Title: Metabolite changes in human small airway epithelial cells 15 hours after RSV infection

Human small airway epithelial cells were placed in basal medium without growth factors and then infected with respiratory syncytial virus. Cells harvested 15 hours after infection are compared with cells taken at the time of infection. Organic acids and amino acids of central carbon metabolism were measured by gas chromatography–mass spectrometry.

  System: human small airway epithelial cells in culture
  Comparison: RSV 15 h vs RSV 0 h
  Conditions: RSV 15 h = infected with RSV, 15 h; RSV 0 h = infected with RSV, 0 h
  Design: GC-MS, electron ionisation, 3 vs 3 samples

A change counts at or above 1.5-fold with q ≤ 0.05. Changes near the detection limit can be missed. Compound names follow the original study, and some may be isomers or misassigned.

Of 7 compounds tested, 1 was higher and none lower in “RSV 15 h” than in “RSV 0 h”.

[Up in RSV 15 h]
Name	Fold change	Replicates agreeing
Lactic acid	13x	3/3

Lactate rises about 12.6-fold, pointing to increased glycolytic output in infected cells. The comparison is against the 0 h sample and not a time-matched mock infection, so part of the rise could come from time in culture.